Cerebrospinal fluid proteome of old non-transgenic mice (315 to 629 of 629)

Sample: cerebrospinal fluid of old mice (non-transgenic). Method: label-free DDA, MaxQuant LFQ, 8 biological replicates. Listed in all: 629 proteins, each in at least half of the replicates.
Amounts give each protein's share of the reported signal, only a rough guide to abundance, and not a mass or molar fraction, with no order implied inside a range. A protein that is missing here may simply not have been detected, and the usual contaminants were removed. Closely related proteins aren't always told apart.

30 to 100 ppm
• Aamdc [Q8R0P4]
• Akr1a1 [Q9JII6]
• Atp1a2/Atp1a3 [Q6PIE5]
• Basp1 [Q91XV3]
• Ctbs [Q8R242]
• Fkbp1a [P26883]
• Gsta4 [P24472]
• Hint1 [P70349]
• Isyna1 [Q9JHU9]
• Mydgf [Q9CPT4]
• Pi16 [Q9ET66]
• Plxdc2 [Q9DC11]
• Pmch [P56942]
• Sdf4 [Q61112]
• Serpina1a [P07758]
• Serpinb6 [Q60854]
• Sez6 [Q7TSK2]
• Sorcs3 [Q8VI51]
• Ywhab [Q9CQV8]

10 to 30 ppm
• Acan [Q61282]
• Aco2 [Q99KI0]
• Acyp1 [P56376]
• Adamts2 [Q8C9W3]
• Adgrl1 [Q80TR1]
• Ahcy [P50247]
• Amy1 [P00687]
• Anxa2 [P07356]
• Anxa5 [P48036]
• Apom [Q9Z1R3]
• Arsb [P50429]
• Atox1 [O08997]
• Atp5f1b [P56480]
• Atp6ap2 [Q9CYN9]
• Avp [P35455]
• B4gat1 [Q8BWP8]
• Blvrb [Q923D2]
• Bmp1 [P98063]
• Btd [Q8CIF4]
• C1ra/C1rb [Q8CG16]
• C1s1/C1s2 [Q8CG14]
• Ca1 [P13634]
• Cadm2 [Q8BLQ9]
• Calm1 [P62204]
• Cant1 [Q8VCF1]
• Cbr1 [P48758]
• Cd14 [P10810]
• Cd44 [P15379]
• Cfp [P11680]
• Cmbl [Q8R1G2]
• Cndp2 [Q9D1A2]
• Cntn4 [Q69Z26]
• Col3a1 [P08121]
• Colec12 [Q8K4Q8]
• Cotl1 [Q9CQI6]
• Crip1 [P63254]
• Csf1 [P07141]
• Cspg5 [Q71M36]
• Ctsh [P49935]
• Cx3cl1 [O35188]
• Ddt [O35215]
• Dstn [Q9R0P5]
• Edn3 [P48299]
• Eef1a1 [P10126]
• Eef2 [P58252]
• Efemp2 [Q9WVJ9]
• Esd [Q9R0P3]
• F13b [Q07968]
• Fabp3 [P11404]
• Fam20c [Q5MJS3]
• Fbln5 [Q9WVH9]
• Fgl2 [P12804]
• Frrs1l [B1AXV0]
• Fth1 [P09528]
• Gaa [P70699]
• Ganab [Q8BHN3]
• Gda [Q9R111]
• Gdi2 [Q61598]
• Gfra2 [O08842]
• Ggh [Q9Z0L8]
• Glo1 [Q9CPU0]
• Gns [Q8BFR4]
• Gpx1 [P11352]
• Gpx3 [P46412]
• Hgfac [Q9R098]
• Hnrnpa2b1 [O88569]
• Hnrnpa3 [Q8BG05]
• Hsp90aa1 [P07901]
• Hsp90b1 [P08113]
• Hspb1 [P14602]
• Hspe1 [Q64433]
• Htra1 [Q9R118]
• Idh1 [O88844]
• Ids [Q08890]
• Ighv3-6 [P18531]
• Igkv9-120 [P01639]
• Islr [Q6GU68]
• Jup [Q02257]
• L1cam [P11627]
• Lama2 [Q60675]
• Lama4 [P97927]
• Lamp1 [P11438]
• Lasp1 [Q61792]
• Lbp [Q61805]
• Lcat [P16301]
• Lfng [O09010]
• Lgals1 [P16045]
• Lifr [P42703]
• Lman2 [Q9DBH5]
• Lmna [P48678]
• Lrrc4b [P0C192]
• Lta4h [P24527]
• Ltbp4 [Q8K4G1]
• Map4 [P27546]
• Mdh2 [P08249]
• Megf10 [Q6DIB5]
• Metrn [Q8C1Q4]
• Mif [P34884]
• Minpp1 [Q9Z2L6]
• Mmp17 [Q9R0S3]
• Mmp2 [P33434]
• Mrc2 [Q64449]
• Mtpn [P62774]
• Myh9 [Q8VDD5]
• Myl1 [P05977]
• Myl6 [Q60605]
• Nbl1 [Q61477]
• Ndrg4 [Q8BTG7]
• Nenf [Q9CQ45]
• Nicol1 [Q3UR78]
• Npy [P57774]
• Oaf [Q8QZR4]
• Olfm1 [O88998]
• Olfml3 [Q8BK62]
• Ig kappa chain V-V region L6 (P01638)
• Ig heavy chain V-III region ABE-47N (P01799)
• P4hb [P09103]
• Pcsk1 [P63239]
• Pcsk2 [P21661]
• Pdia3 [P27773]
• Pdxk [Q8K183]
• Pdyn [O35417]
• Pea15 [Q62048]
• Pglyrp2 [Q8VCS0]
• Phpt1 [Q9DAK9]
• Plod1 [Q9R0E2]
• Pon1 [P52430]
• Ppib [P24369]
• Prdx1 [P35700]
• Prdx2 [Q61171]
• Prg4 [Q9JM99]
• Ptms [Q9D0J8]
• Ptprd [Q64487]
• Ptprg [Q05909]
• Ptprs [B0V2N1]
• Rac1 [P63001]
• Ran [P62827]
• Rarres2 [Q9DD06]
• Rbp1 [Q00915]
• Rgmb [Q7TQ33]
• Rnase1 [P00683]
• Rnaset2 [Q9CQ01]
• Rnh1 [Q91VI7]
• Robo1 [O89026]
• S100b [P50114]
• Scn4b [Q7M729]
• Sema6d [Q76KF0]
• Serpina3m [Q03734]
• Sh3bgrl [Q9JJU8]
• Sh3bgrl3 [Q91VW3]
• Spint2 [Q9WU03]
• Spock1 [Q62288]
• Sptbn1 [Q62261]
• Svs4 [P18419]
• Tagln2 [Q9WVA4]
• Tgfb2 [P27090]
• Tgfbi [P82198]
• Tmem132a [Q922P8]
• Tnfrsf21 [Q9EPU5]
• Tpm1 [P58771]
• Tpm3 [P21107]
• Tpm4 [Q6IRU2]
• Tpp1 [O89023]
• Tubb4b [P68372]
• Tubb5 [P99024]
• Txn [P10639]
• Txndc17 [Q9CQM5]
• Uba1 [Q02053]
• Ucma [Q14BU0]
• Vcam1 [P29533]
• Vcp [Q01853]
• Vstm2b [Q9JME9]
• Wdr1 [O88342]
• Wfikkn2 [Q7TQN3]
• Xylt1 [Q811B1]
• Ywhaq [P68254]

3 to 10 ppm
• Acyp2 [P56375]
• Adamtsl4 [Q80T21]
• Add1 [Q9QYC0]
• Adgrl3 [Q80TS3]
• Adh5 [P28474]
• Adipoq [Q60994]
• Adk [P55264]
• Adss1 [P28650]
• Anp32a [O35381]
• Apeh [Q8R146]
• Asah2 [Q9JHE3]
• Ass1 [P16460]
• Atic [Q9CWJ9]
• Atp5f1a [Q03265]
• Bgn [P28653]
• C8g [Q8VCG4]
• Calb1 [P12658]
• Cap1 [P40124]
• Cartpt [P56388]
• Cat [P24270]
• Cd200 [O54901]
• Cdh10 [P70408]
• Cdh11 [P55288]
• Cdh5 [P55284]
• Cend1 [Q9JKC6]
• Cfl2 [P45591]
• Cgref1 [Q8R1U2]
• Chst8 [Q8BQ86]
• Ckmt2 [Q6P8J7]
• Clta [O08585]
• Cltb [Q6IRU5]
• Cltc [Q68FD5]
• Cmpk1 [Q9DBP5]
• Cntn6 [Q9JMB8]
• Col18a1 [P39061]
• Col6a1 [Q04857]
• Creg1 [O88668]
• Crp [P14847]
• Ctla2a [P12399]
• Ctsc [P97821]
• Dpp7 [Q9ET22]
• Dpysl3 [Q62188]
• Ecm2 [Q5FW85]
• Eef1d [P57776]
• Eml2 [Q7TNG5]
• Fabp4 [P04117]
• Fabp5 [Q05816]
• Fcn1 [O70165]
• Fgfr3 [Q61851]
• Fhl1 [P97447]
• Fscn1 [Q61553]
• Gas6 [Q61592]
• Gmfb [Q9CQI3]
• Golim4 [Q8BXA1]
• Gpd1 [P13707]
• Grn [P28798]
• Gstm2/Gstm7 [P15626]
• H2-D1 [P01899]
• Hdgf [P51859]
• Hnrnpd [Q60668]
• Igkv5-48 [P01642]
• Igsf1 [Q7TQA1]
• Impa1 [O55023]
• Lap3 [Q9CPY7]
• Man2a2 [Q8BRK9]
• Manf [Q9CXI5]
• Mapk3 [Q63844]
• Nlgn4l [B0F2B4]
• Npepps [Q11011]
• Nsg1 [Q62092]
• Omd [O35103]
• Ig kappa chain V-V region MOPC 149 (P01636)
• Ig kappa chain V-III region PC 2880/PC 1229 (P01654)
• Pcmt1 [P23506]
• Pdia4 [P08003]
• Pfn1 [P62962]
• Pgd [Q9DCD0]
• Pgls [Q9CQ60]
• Pgp [Q8CHP8]
• Pld3 [O35405]
• Plec [Q9QXS1]
• Pnp [P23492]
• Ppp1r1a [Q9ERT9]
• Ppt1 [O88531]
• Prdx5 [P99029]
• Prelp [Q9JK53]
• Prkcsh [O08795]
• Psma3 [O70435]
• Psma6 [Q9QUM9]
• Pygb [Q8CI94]
• Rdx [P26043]
• Rgma [Q6PCX7]
• Rpl13 [P47963]
• Rpl7a [P12970]
• Septin7 [O55131]
• Serpina10 [Q8R121]
• Serpina7 [P61939]
• Serpinb1a [Q9D154]
• Serpine2 [Q07235]
• Sorcs1 [Q9JLC4]
• Sptan1 [P16546]
• St13 [Q99L47]
• Stip1 [Q60864]
• Tbca [P48428]
• Thbs4 [Q9Z1T2]
• Tpt1 [P63028]
• Trem2 [Q99NH8]
• Tuba4a [P68368]
• Tufm [Q8BFR5]
• Ube2v2/Ube2v1 [Q9D2M8]
• Vcl [Q64727]
• Vip [P32648]

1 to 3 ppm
• Col12a1 [Q60847]
• Cpd [O89001]
• Glud1 [P26443]
• Nefm [P08553]
• Nqo1 [Q64669]
• Slc3a2 [P10852]
• Tjp1 [P39447]
• Uap1l1 [Q3TW96]